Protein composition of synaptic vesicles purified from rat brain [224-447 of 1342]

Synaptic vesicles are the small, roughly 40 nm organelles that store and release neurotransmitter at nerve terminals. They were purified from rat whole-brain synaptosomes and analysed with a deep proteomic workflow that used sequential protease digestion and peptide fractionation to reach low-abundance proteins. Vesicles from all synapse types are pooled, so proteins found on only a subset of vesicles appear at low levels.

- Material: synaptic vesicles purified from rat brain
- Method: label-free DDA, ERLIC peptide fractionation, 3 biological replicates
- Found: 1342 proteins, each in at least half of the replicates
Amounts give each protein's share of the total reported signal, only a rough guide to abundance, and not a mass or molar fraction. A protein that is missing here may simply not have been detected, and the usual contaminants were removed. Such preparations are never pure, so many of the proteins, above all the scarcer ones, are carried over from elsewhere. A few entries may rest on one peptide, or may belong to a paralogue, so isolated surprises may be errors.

{"Gene": "Sirt2", "Description": "NAD-dependent protein deacetylase sirtuin-2", "Share (%)": 0.038, "Detected in": "3/3"}
{"Gene": "Slc1a2", "Description": "Excitatory amino acid transporter 2", "Share (%)": 0.037, "Detected in": "3/3"}
{"Gene": "Ralb", "Description": "Ras-related protein Ral-B", "Share (%)": 0.037, "Detected in": "3/3"}
{"Gene": "Gpr37l1", "Description": "G protein-coupled receptor 37-like 1, isoform CRA_a", "Share (%)": 0.036, "Detected in": "3/3"}
{"Gene": "Pkm", "Description": "Pyruvate kinase PKM", "Share (%)": 0.036, "Detected in": "3/3"}
{"Gene": "Atp2b3", "Description": "Calcium-transporting ATPase", "Share (%)": 0.035, "Detected in": "3/3"}
{"Gene": "Pgrmc1", "Description": "Membrane-associated progesterone receptor component 1", "Share (%)": 0.035, "Detected in": "3/3"}
{"Gene": "Rogdi", "Description": "Protein rogdi homolog", "Share (%)": 0.035, "Detected in": "3/3"}
{"Gene": "Slc24a2", "Description": "Sodium/potassium/calcium exchanger 2", "Share (%)": 0.035, "Detected in": "3/3"}
{"Gene": "Actr3", "Description": "Actin-related protein 3", "Share (%)": 0.034, "Detected in": "3/3"}
{"Gene": "Acly", "Description": "ATP-citrate synthase", "Share (%)": 0.034, "Detected in": "3/3"}
{"Gene": "Cd59", "Description": "CD59 glycoprotein", "Share (%)": 0.034, "Detected in": "3/3"}
{"Gene": "Ggt7", "Description": "Glutathione hydrolase 7", "Share (%)": 0.034, "Detected in": "3/3"}
{"Gene": "Hba-a2", "Description": "Protein Hba-a2", "Share (%)": 0.034, "Detected in": "3/3"}
{"Gene": "Csnk2a1", "Description": "Casein kinase II subunit alpha", "Share (%)": 0.033, "Detected in": "3/3"}
{"Gene": "Pkn1", "Description": "Serine/threonine-protein kinase N1", "Share (%)": 0.033, "Detected in": "3/3"}
{"Gene": "Cyfip2", "Description": "Protein Cyfip2", "Share (%)": 0.033, "Detected in": "3/3"}
{"Gene": "Numbl", "Description": "Numb-like protein", "Share (%)": 0.033, "Detected in": "3/3"}
{"Gene": "Hba1", "Description": "Hemoglobin subunit alpha-1/2", "Share (%)": 0.033, "Detected in": "3/3"}
{"Gene": "Gng2", "Description": "Guanine nucleotide-binding protein subunit gamma", "Share (%)": 0.033, "Detected in": "3/3"}
{"Gene": "Hbb", "Description": "Hemoglobin subunit beta-1", "Share (%)": 0.033, "Detected in": "3/3"}
{"Gene": "Atp6v1g1", "Description": "ATPase, H transporting, lysosomal V1 subunit G1", "Share (%)": 0.032, "Detected in": "3/3"}
{"Gene": "Rhog", "Description": "Protein Rhog", "Share (%)": 0.032, "Detected in": "3/3"}
{"Gene": "Bcas1", "Description": "Breast carcinoma-amplified sequence 1 homolog", "Share (%)": 0.032, "Detected in": "3/3"}
{"Gene": "Stx7", "Description": "Syntaxin-7", "Share (%)": 0.032, "Detected in": "3/3"}
{"Gene": "Arpc5l", "Description": "Actin-related protein 2/3 complex subunit 5-like protein", "Share (%)": 0.032, "Detected in": "3/3"}
{"Gene": "Rap2b", "Description": "Ras-related protein Rap-2b", "Share (%)": 0.032, "Detected in": "3/3"}
{"Gene": "Apip", "Description": "Methylthioribulose-1-phosphate dehydratase", "Share (%)": 0.032, "Detected in": "3/3"}
{"Gene": "Cyfip1", "Description": "Cytoplasmic FMR1 interacting protein 1 (Predicted)", "Share (%)": 0.031, "Detected in": "3/3"}
{"Gene": "Cct6a", "Description": "Chaperonin containing Tcp1, subunit 6A (Zeta 1)", "Share (%)": 0.031, "Detected in": "3/3"}
{"Gene": "Gsk3b", "Description": "Glycogen synthase kinase 3 beta, isoform CRA_b", "Share (%)": 0.031, "Detected in": "3/3"}
{"Gene": "Tubb4a", "Description": "Protein Tubb4a", "Share (%)": 0.031, "Detected in": "3/3"}
{"Gene": "Rtn1", "Description": "Reticulon-1", "Share (%)": 0.03, "Detected in": "3/3"}
{"Gene": "Ckb", "Description": "Creatine kinase B-type", "Share (%)": 0.03, "Detected in": "3/3"}
{"Gene": "Septin7", "Description": "Septin-7", "Share (%)": 0.03, "Detected in": "3/3"}
{"Gene": "Arf6", "Description": "ADP-ribosylation factor 6", "Share (%)": 0.03, "Detected in": "3/3"}
{"Gene": "Snap29", "Description": "SNAP-29 protein", "Share (%)": 0.029, "Detected in": "3/3"}
{"Gene": "Mblac2", "Description": "Protein Mblac2", "Share (%)": 0.029, "Detected in": "3/3"}
{"Gene": "Vamp7", "Description": "Vesicle-associated membrane protein 7", "Share (%)": 0.028, "Detected in": "3/3"}
{"Gene": "Rtn4", "Description": "Reticulon", "Share (%)": 0.028, "Detected in": "3/3"}
{"Gene": "Pdia3", "Description": "Protein disulfide-isomerase A3", "Share (%)": 0.028, "Detected in": "3/3"}
{"Gene": "Pura", "Description": "Transcriptional activator protein Pur-alpha", "Share (%)": 0.027, "Detected in": "3/3"}
{"Gene": "Lmbrd2", "Description": "Protein Lmbrd2", "Share (%)": 0.027, "Detected in": "3/3"}
{"Gene": "Nptn", "Description": "Neuroplastin", "Share (%)": 0.027, "Detected in": "3/3"}
{"Gene": "Prkcd", "Description": "Protein kinase C", "Share (%)": 0.026, "Detected in": "3/3"}
{"Gene": "Myo5a", "Description": "Unconventional myosin-Va", "Share (%)": 0.026, "Detected in": "3/3"}
{"Gene": "Rap2c", "Description": "Protein Rap2c", "Share (%)": 0.026, "Detected in": "3/3"}
{"Gene": "Rap2a", "Description": "Protein Rap2a", "Share (%)": 0.026, "Detected in": "3/3"}
{"Gene": "Cpne4", "Description": "Copine IV (Predicted), isoform CRA_a", "Share (%)": 0.026, "Detected in": "3/3"}
{"Gene": "Paics", "Description": "Bifunctional phosphoribosylaminoimidazole carboxylase/phosphoribosylaminoimidazole succinocarboxamide synthetase", "Share (%)": 0.025, "Detected in": "3/3"}
{"Gene": "Nudc", "Description": "Nuclear migration protein nudC", "Share (%)": 0.025, "Detected in": "3/3"}
{"Gene": "Mrpl22", "Description": "Large ribosomal subunit protein uL22m", "Share (%)": 0.025, "Detected in": "3/3"}
{"Gene": "Ptprn2", "Description": "Receptor-type tyrosine-protein phosphatase N2", "Share (%)": 0.025, "Detected in": "3/3"}
{"Gene": "Arf3", "Description": "ADP-ribosylation factor 3", "Share (%)": 0.025, "Detected in": "3/3"}
{"Gene": "Dpp10", "Description": "Inactive dipeptidyl peptidase 10", "Share (%)": 0.025, "Detected in": "3/3"}
{"Gene": "Dpysl2", "Description": "Dihydropyrimidinase-related protein 2", "Share (%)": 0.025, "Detected in": "3/3"}
{"Gene": "Snap47", "Description": "Synaptosomal-associated protein 47", "Share (%)": 0.025, "Detected in": "3/3"}
{"Gene": "Cmpk2", "Description": "Protein Cmpk2", "Share (%)": 0.024, "Detected in": "2/3"}
{"Gene": "Brca2", "Description": "Breast cancer type 2 susceptibility protein homolog", "Share (%)": 0.024, "Detected in": "3/3"}
{"Gene": "Baiap2", "Description": "Brain-specific angiogenesis inhibitor 1-associated protein 2", "Share (%)": 0.024, "Detected in": "3/3"}
{"Gene": "Trappc5", "Description": "Protein Trappc5", "Share (%)": 0.023, "Detected in": "3/3"}
{"Gene": "Calr", "Description": "Calreticulin", "Share (%)": 0.023, "Detected in": "3/3"}
{"Gene": "Pgrmc2", "Description": "Membrane-associated progesterone receptor component 2", "Share (%)": 0.023, "Detected in": "3/3"}
{"Gene": "Rab33a", "Description": "Protein Rab33a", "Share (%)": 0.023, "Detected in": "3/3"}
{"Gene": "Cd200", "Description": "OX-2 membrane glycoprotein", "Share (%)": 0.023, "Detected in": "3/3"}
{"Gene": "Hspa5", "Description": "Endoplasmic reticulum chaperone BiP", "Share (%)": 0.023, "Detected in": "3/3"}
{"Gene": "Atp2c1", "Description": "Calcium-transporting ATPase", "Share (%)": 0.023, "Detected in": "3/3"}
{"Gene": "Slc8a1", "Description": "Sodium/calcium exchanger 1", "Share (%)": 0.023, "Detected in": "3/3"}
{"Gene": "L1cam", "Description": "Neural cell adhesion molecule L1", "Share (%)": 0.023, "Detected in": "3/3"}
{"Gene": "Ppia", "Description": "Peptidyl-prolyl cis-trans isomerase A", "Share (%)": 0.023, "Detected in": "3/3"}
{"Gene": "Slc35g2", "Description": "Solute carrier family 35 member G2", "Share (%)": 0.023, "Detected in": "3/3"}
{"Gene": "Septin8", "Description": "Septin-8", "Share (%)": 0.023, "Detected in": "3/3"}
{"Gene": "Dync1h1", "Description": "Cytoplasmic dynein 1 heavy chain 1", "Share (%)": 0.022, "Detected in": "3/3"}
{"Gene": "Gsk3a", "Description": "Glycogen synthase kinase-3 alpha", "Share (%)": 0.022, "Detected in": "3/3"}
{"Gene": "Cdip1", "Description": "Cell death-inducing p53-target protein 1", "Share (%)": 0.022, "Detected in": "3/3"}
{"Gene": "Dlst", "Description": "Dihydrolipoamide S-succinyltransferase (E2 component of 2-oxo-glutarate complex), isoform CRA_a", "Share (%)": 0.022, "Detected in": "3/3"}
{"Gene": "Alb", "Description": "Serum albumin", "Share (%)": 0.022, "Detected in": "3/3"}
{"Gene": "Septin5", "Description": "Platelet glycoprotein Ib beta chain", "Share (%)": 0.021, "Detected in": "3/3"}
{"Gene": "Rab18", "Description": "Ras-related protein Rab-18", "Share (%)": 0.021, "Detected in": "3/3"}
{"Gene": "Cadm4", "Description": "Cell adhesion molecule 4", "Share (%)": 0.021, "Detected in": "3/3"}
{"Gene": "Actr3b", "Description": "Protein Actr3b", "Share (%)": 0.021, "Detected in": "3/3"}
{"Gene": "Upf2", "Description": "Protein Upf2", "Share (%)": 0.021, "Detected in": "2/3"}
{"Gene": "Arf2", "Description": "ADP-ribosylation factor 2", "Share (%)": 0.021, "Detected in": "3/3"}
{"Gene": "Rab27b", "Description": "Ras-related protein Rab-27B", "Share (%)": 0.021, "Detected in": "3/3"}
{"Gene": "Atg9a", "Description": "Autophagy-related protein 9A", "Share (%)": 0.02, "Detected in": "3/3"}
{"Gene": "Gng3", "Description": "Guanine nucleotide-binding protein subunit gamma", "Share (%)": 0.02, "Detected in": "3/3"}
{"Gene": "Serinc1", "Description": "Serine incorporator 1", "Share (%)": 0.02, "Detected in": "3/3"}
{"Gene": "Plekha7", "Description": "Protein Plekha7", "Share (%)": 0.02, "Detected in": "3/3"}
{"Gene": "Marcks", "Description": "Myristoylated alanine-rich C-kinase substrate", "Share (%)": 0.019, "Detected in": "3/3"}
{"Gene": "Trappc6b", "Description": "Protein Trappc6b", "Share (%)": 0.019, "Detected in": "3/3"}
{"Gene": "Stx16", "Description": "Protein Stx16", "Share (%)": 0.019, "Detected in": "3/3"}
{"Gene": "Cd34", "Description": "CD34 antigen (Predicted)", "Share (%)": 0.019, "Detected in": "2/3"}
{"Gene": "Dnajc6", "Description": "Protein Dnajc6", "Share (%)": 0.019, "Detected in": "3/3"}
{"Gene": "Hpcal1", "Description": "Hippocalcin-like protein 1", "Share (%)": 0.019, "Detected in": "3/3"}
{"Gene": "Trappc10", "Description": "Protein Trappc10", "Share (%)": 0.019, "Detected in": "3/3"}
{"Gene": "Igsf8", "Description": "Immunoglobulin superfamily, member 8, isoform CRA_b", "Share (%)": 0.019, "Detected in": "3/3"}
{"Gene": "Dnajc13", "Description": "Protein Dnajc13", "Share (%)": 0.018, "Detected in": "3/3"}
{"Gene": "Pygb", "Description": "Alpha-1,4 glucan phosphorylase", "Share (%)": 0.018, "Detected in": "3/3"}
{"Gene": "Scamp4", "Description": "Secretory carrier membrane protein 4", "Share (%)": 0.018, "Detected in": "2/3"}
{"Gene": "Cct5", "Description": "T-complex protein 1 subunit epsilon", "Share (%)": 0.018, "Detected in": "3/3"}
{"Gene": "Syt17", "Description": "Synaptotagmin-17", "Share (%)": 0.018, "Detected in": "3/3"}
{"Gene": "Csmd2", "Description": "Protein Csmd2", "Share (%)": 0.018, "Detected in": "3/3"}
{"Gene": "Septin11", "Description": "Septin-11", "Share (%)": 0.018, "Detected in": "3/3"}
{"Gene": "P11517", "Description": "Hemoglobin subunit beta-2", "Share (%)": 0.018, "Detected in": "3/3"}
{"Gene": "Hsp90ab1", "Description": "Heat shock protein HSP 90-beta", "Share (%)": 0.018, "Detected in": "3/3"}
{"Gene": "Lin7a", "Description": "Protein lin-7 homolog A", "Share (%)": 0.018, "Detected in": "3/3"}
{"Gene": "Slc9a6", "Description": "Sodium/hydrogen exchanger 6", "Share (%)": 0.018, "Detected in": "3/3"}
{"Gene": "Nckap1", "Description": "Nck-associated protein 1", "Share (%)": 0.017, "Detected in": "3/3"}
{"Gene": "RGD1308428", "Description": "Protein RGD1308428", "Share (%)": 0.017, "Detected in": "2/3"}
{"Gene": "Rras2", "Description": "Protein Rras2", "Share (%)": 0.017, "Detected in": "3/3"}
{"Gene": "Slc5a7", "Description": "High affinity choline transporter 1", "Share (%)": 0.017, "Detected in": "3/3"}
{"Gene": "Cpne9", "Description": "Copine-9", "Share (%)": 0.017, "Detected in": "3/3"}
{"Gene": "Synj1", "Description": "Synaptojanin-1", "Share (%)": 0.017, "Detected in": "3/3"}
{"Gene": "Hpca", "Description": "Neuron-specific calcium-binding protein hippocalcin", "Share (%)": 0.017, "Detected in": "3/3"}
{"Gene": "Ahcyl1", "Description": "S-adenosylhomocysteine hydrolase-like protein 1", "Share (%)": 0.017, "Detected in": "3/3"}
{"Gene": "Tspan2", "Description": "Tetraspanin-2", "Share (%)": 0.017, "Detected in": "3/3"}
{"Gene": "Dnah6", "Description": "Protein Dnah6", "Share (%)": 0.016, "Detected in": "2/3"}
{"Gene": "Cadm1", "Description": "Protein Cadm1", "Share (%)": 0.016, "Detected in": "3/3"}
{"Gene": "Grpr", "Description": "Gastrin-releasing peptide receptor", "Share (%)": 0.016, "Detected in": "3/3"}
{"Gene": "Reep5", "Description": "Receptor expression-enhancing protein 5", "Share (%)": 0.016, "Detected in": "3/3"}
{"Gene": "Nptx1", "Description": "Neuronal pentraxin-1", "Share (%)": 0.016, "Detected in": "3/3"}
{"Gene": "LOC102551901", "Description": "Protein LOC102551901", "Share (%)": 0.016, "Detected in": "3/3"}
{"Gene": "Slc9a7", "Description": "Protein Slc9a7", "Share (%)": 0.016, "Detected in": "3/3"}
{"Gene": "Cpne7", "Description": "Copine-7", "Share (%)": 0.016, "Detected in": "3/3"}
{"Gene": "Tmem9b", "Description": "Protein Tmem9b", "Share (%)": 0.016, "Detected in": "3/3"}
{"Gene": "Svop", "Description": "Synaptic vesicle 2-related protein", "Share (%)": 0.016, "Detected in": "3/3"}
{"Gene": "Slc18a2", "Description": "Solute carrier family 18 (Vesicular monoamine), member 2, isoform CRA_a", "Share (%)": 0.016, "Detected in": "3/3"}
{"Gene": "Ica1", "Description": "Islet cell autoantigen 1", "Share (%)": 0.016, "Detected in": "3/3"}
{"Gene": "Stxbp5", "Description": "Syntaxin-binding protein 5", "Share (%)": 0.016, "Detected in": "3/3"}
{"Gene": "Ncald", "Description": "Neurocalcin-delta", "Share (%)": 0.016, "Detected in": "3/3"}
{"Gene": "Ppp3ca", "Description": "Protein phosphatase 3 catalytic subunit alpha", "Share (%)": 0.016, "Detected in": "3/3"}
{"Gene": "Cdk17", "Description": "Cyclin-dependent kinase 17", "Share (%)": 0.016, "Detected in": "3/3"}
{"Gene": "Cdk18", "Description": "Cyclin-dependent kinase 18", "Share (%)": 0.016, "Detected in": "3/3"}
{"Gene": "Cdk1", "Description": "Cyclin-dependent kinase 1", "Share (%)": 0.016, "Detected in": "2/3"}
{"Gene": "Itpr1", "Description": "Inositol 1,4,5-trisphosphate receptor type 1", "Share (%)": 0.015, "Detected in": "3/3"}
{"Gene": "Stx6", "Description": "Syntaxin-6", "Share (%)": 0.015, "Detected in": "3/3"}
{"Gene": "Pygm", "Description": "Alpha-1,4 glucan phosphorylase", "Share (%)": 0.015, "Detected in": "3/3"}
{"Gene": "Myo15a", "Description": "Protein Myo15a", "Share (%)": 0.015, "Detected in": "3/3"}
{"Gene": "Eno1", "Description": "phosphopyruvate hydratase", "Share (%)": 0.015, "Detected in": "3/3"}
{"Gene": "Trappc13", "Description": "Trafficking protein particle complex subunit 13", "Share (%)": 0.015, "Detected in": "3/3"}
{"Gene": "Cpne6", "Description": "Protein Cpne6", "Share (%)": 0.015, "Detected in": "3/3"}
{"Gene": "Ppp3cc", "Description": "Serine/threonine-protein phosphatase", "Share (%)": 0.015, "Detected in": "3/3"}
{"Gene": "Src", "Description": "Proto-oncogene tyrosine-protein kinase Src", "Share (%)": 0.015, "Detected in": "3/3"}
{"Gene": "Slc4a4", "Description": "Electrogenic sodium bicarbonate cotransporter 1", "Share (%)": 0.015, "Detected in": "3/3"}
{"Gene": "Atp2a3", "Description": "Calcium-transporting ATPase", "Share (%)": 0.015, "Detected in": "3/3"}
{"Gene": "Vsnl1", "Description": "Visinin-like protein 1", "Share (%)": 0.015, "Detected in": "3/3"}
{"Gene": "Chd6", "Description": "Chromodomain-helicase-DNA-binding protein 6", "Share (%)": 0.015, "Detected in": "3/3"}
{"Gene": "Abi1", "Description": "Abl interactor 1", "Share (%)": 0.015, "Detected in": "3/3"}
{"Gene": "Nfasc", "Description": "Neurofascin", "Share (%)": 0.015, "Detected in": "3/3"}
{"Gene": "M6pr", "Description": "Cation-dependent mannose-6-phosphate receptor", "Share (%)": 0.014, "Detected in": "3/3"}
{"Gene": "Cpne5", "Description": "Copine 5 protein", "Share (%)": 0.014, "Detected in": "3/3"}
{"Gene": "Tf", "Description": "Serotransferrin", "Share (%)": 0.014, "Detected in": "3/3"}
{"Gene": "Gad2", "Description": "Glutamate decarboxylase 2", "Share (%)": 0.014, "Detected in": "3/3"}
{"Gene": "Prrt2", "Description": "Proline-rich transmembrane protein 2", "Share (%)": 0.014, "Detected in": "3/3"}
{"Gene": "Vps45", "Description": "Vacuolar protein sorting-associated protein 45", "Share (%)": 0.014, "Detected in": "3/3"}
{"Gene": "LOC689899", "Description": "Protein LOC689899", "Share (%)": 0.014, "Detected in": "3/3"}
{"Gene": "Septin6", "Description": "Protein Sept6", "Share (%)": 0.014, "Detected in": "3/3"}
{"Gene": "Nrcam", "Description": "Neuronal cell adhesion molecule", "Share (%)": 0.014, "Detected in": "3/3"}
{"Gene": "Mark2", "Description": "Serine/threonine-protein kinase MARK2", "Share (%)": 0.014, "Detected in": "3/3"}
{"Gene": "Iglon5", "Description": "Protein Iglon5", "Share (%)": 0.014, "Detected in": "3/3"}
{"Gene": "Map2", "Description": "Microtubule-associated protein", "Share (%)": 0.014, "Detected in": "3/3"}
{"Gene": "Trappc8", "Description": "Protein Trappc8", "Share (%)": 0.014, "Detected in": "3/3"}
{"Gene": "Cct3", "Description": "T-complex protein 1 subunit gamma", "Share (%)": 0.014, "Detected in": "3/3"}
{"Gene": "Mag", "Description": "Myelin-associated glycoprotein", "Share (%)": 0.014, "Detected in": "3/3"}
{"Gene": "RGD1305455", "Description": "Protein RGD1305455", "Share (%)": 0.014, "Detected in": "3/3"}
{"Gene": "Palm", "Description": "Paralemmin-1", "Share (%)": 0.014, "Detected in": "3/3"}
{"Gene": "Brsk2", "Description": "Serine/threonine-protein kinase BRSK2", "Share (%)": 0.014, "Detected in": "3/3"}
{"Gene": "Trappc4", "Description": "RCG58353, isoform CRA_e", "Share (%)": 0.014, "Detected in": "3/3"}
{"Gene": "Map4", "Description": "Microtubule-associated protein", "Share (%)": 0.014, "Detected in": "3/3"}
{"Gene": "Fis1", "Description": "Mitochondrial fission 1 protein", "Share (%)": 0.014, "Detected in": "3/3"}
{"Gene": "Inpp5j", "Description": "Phosphatidylinositol 4,5-bisphosphate 5-phosphatase A", "Share (%)": 0.014, "Detected in": "3/3"}
{"Gene": "Cacna2d1", "Description": "Voltage-dependent calcium channel subunit alpha-2/delta-1", "Share (%)": 0.013, "Detected in": "3/3"}
{"Gene": "Pcyox1", "Description": "Prenylcysteine oxidase 1", "Share (%)": 0.013, "Detected in": "3/3"}
{"Gene": "Camkv", "Description": "CaM kinase-like vesicle-associated protein", "Share (%)": 0.013, "Detected in": "3/3"}
{"Gene": "Rras", "Description": "Ras-related protein R-Ras", "Share (%)": 0.013, "Detected in": "3/3"}
{"Gene": "Sptbn1", "Description": "Protein Sptbn1", "Share (%)": 0.013, "Detected in": "2/3"}
{"Gene": "Cdh13", "Description": "Protein Cdh13", "Share (%)": 0.013, "Detected in": "3/3"}
{"Gene": "Vcan", "Description": "Versican core protein", "Share (%)": 0.013, "Detected in": "2/3"}
{"Gene": "Cfl1", "Description": "Cofilin-1", "Share (%)": 0.013, "Detected in": "3/3"}
{"Gene": "Crmp1", "Description": "Dihydropyrimidinase-related protein 1", "Share (%)": 0.013, "Detected in": "3/3"}
{"Gene": "Tspan7", "Description": "Tetraspanin", "Share (%)": 0.013, "Detected in": "3/3"}
{"Gene": "Cdipt", "Description": "CDP-diacylglycerol--inositol 3-phosphatidyltransferase", "Share (%)": 0.013, "Detected in": "2/3"}
{"Gene": "Cpe", "Description": "Carboxypeptidase E", "Share (%)": 0.013, "Detected in": "3/3"}
{"Gene": "Ehd1", "Description": "EH domain-containing protein 1", "Share (%)": 0.012, "Detected in": "3/3"}
{"Gene": "Sh3glb1", "Description": "Endophilin-B1", "Share (%)": 0.012, "Detected in": "3/3"}
{"Gene": "Slc18a3", "Description": "Vesicular acetylcholine transporter", "Share (%)": 0.012, "Detected in": "3/3"}
{"Gene": "Mlst8", "Description": "G protein beta subunit-like, isoform CRA_a", "Share (%)": 0.012, "Detected in": "3/3"}
{"Gene": "Dbi", "Description": "Acyl-CoA-binding protein", "Share (%)": 0.012, "Detected in": "3/3"}
{"Gene": "Ppm1h", "Description": "Protein phosphatase 1H", "Share (%)": 0.012, "Detected in": "3/3"}
{"Gene": "Tmem9", "Description": "Protein Tmem9", "Share (%)": 0.012, "Detected in": "2/3"}
{"Gene": "Wasf1", "Description": "Actin-binding protein WASF1", "Share (%)": 0.012, "Detected in": "3/3"}
{"Gene": "Alg2", "Description": "Asparagine-linked glycosylation 2 homolog (Yeast, alpha-1,3-mannosyltransferase), isoform CRA_a", "Share (%)": 0.012, "Detected in": "3/3"}
{"Gene": "Cfl2", "Description": "Cofilin 2, muscle (Predicted), isoform CRA_b", "Share (%)": 0.012, "Detected in": "3/3"}
{"Gene": "D3ZHG7", "Description": "Protein Sept14", "Share (%)": 0.012, "Detected in": "3/3"}
{"Gene": "Grm3", "Description": "Metabotropic glutamate receptor 3", "Share (%)": 0.012, "Detected in": "3/3"}
{"Gene": "Omg", "Description": "Protein Omg", "Share (%)": 0.012, "Detected in": "3/3"}
{"Gene": "2900026A02Rik", "Description": "Protein 2900026A02Rik", "Share (%)": 0.012, "Detected in": "3/3"}
{"Gene": "Ncam2", "Description": "Protein Ncam2", "Share (%)": 0.012, "Detected in": "3/3"}
{"Gene": "Enpp5", "Description": "Ectonucleotide pyrophosphatase/phosphodiesterase family member 5", "Share (%)": 0.012, "Detected in": "3/3"}
{"Gene": "Septin4", "Description": "Septin-4", "Share (%)": 0.012, "Detected in": "3/3"}
{"Gene": "Numb", "Description": "Protein numb homolog", "Share (%)": 0.011, "Detected in": "3/3"}
{"Gene": "Rpl18", "Description": "Large ribosomal subunit protein eL18", "Share (%)": 0.011, "Detected in": "3/3"}
{"Gene": "Fgf12", "Description": "Fibroblast growth factor 12", "Share (%)": 0.011, "Detected in": "2/3"}
{"Gene": "Mvp", "Description": "Major vault protein", "Share (%)": 0.011, "Detected in": "3/3"}
{"Gene": "Ttc9b", "Description": "Protein Ttc9b", "Share (%)": 0.011, "Detected in": "3/3"}
{"Gene": "Pip4p1", "Description": "Type 1 phosphatidylinositol 4,5-bisphosphate 4-phosphatase", "Share (%)": 0.011, "Detected in": "3/3"}
{"Gene": "Gpi", "Description": "Glucose-6-phosphate isomerase", "Share (%)": 0.011, "Detected in": "3/3"}
{"Gene": "Arpc5", "Description": "Actin-related protein 2/3 complex subunit 5", "Share (%)": 0.011, "Detected in": "3/3"}
{"Gene": "Ttyh1", "Description": "Protein tweety homolog 1", "Share (%)": 0.011, "Detected in": "3/3"}
{"Gene": "Napb", "Description": "Beta-soluble NSF attachment protein", "Share (%)": 0.011, "Detected in": "3/3"}
{"Gene": "LOC100910852", "Description": "Protein LOC100910852", "Share (%)": 0.011, "Detected in": "2/3"}
{"Gene": "Synpo", "Description": "Synaptopodin", "Share (%)": 0.011, "Detected in": "3/3"}
{"Gene": "Fasn", "Description": "Fatty acid synthase", "Share (%)": 0.011, "Detected in": "3/3"}
{"Gene": "Mfsd4", "Description": "Protein Mfsd4", "Share (%)": 0.011, "Detected in": "3/3"}
{"Gene": "Grm2", "Description": "Metabotropic glutamate receptor 2", "Share (%)": 0.011, "Detected in": "3/3"}
{"Gene": "Sh3glb2", "Description": "Endophilin-B2", "Share (%)": 0.011, "Detected in": "3/3"}
{"Gene": "Gnaz", "Description": "Guanine nucleotide-binding protein G(z) subunit alpha", "Share (%)": 0.011, "Detected in": "3/3"}
{"Gene": "Nherf1", "Description": "Na(+)/H(+) exchange regulatory cofactor NHE-RF1", "Share (%)": 0.011, "Detected in": "3/3"}
{"Gene": "Anxa11", "Description": "Annexin", "Share (%)": 0.011, "Detected in": "3/3"}
{"Gene": "Capzb", "Description": "F-actin-capping protein subunit beta", "Share (%)": 0.01, "Detected in": "3/3"}
{"Gene": "Ppib", "Description": "Peptidyl-prolyl cis-trans isomerase B", "Share (%)": 0.01, "Detected in": "3/3"}
{"Gene": "Aldh2", "Description": "Aldehyde dehydrogenase, mitochondrial", "Share (%)": 0.01, "Detected in": "3/3"}
{"Gene": "Coro1c", "Description": "Coronin", "Share (%)": 0.01, "Detected in": "3/3"}
{"Gene": "Hepacam", "Description": "Protein Hepacam", "Share (%)": 0.01, "Detected in": "3/3"}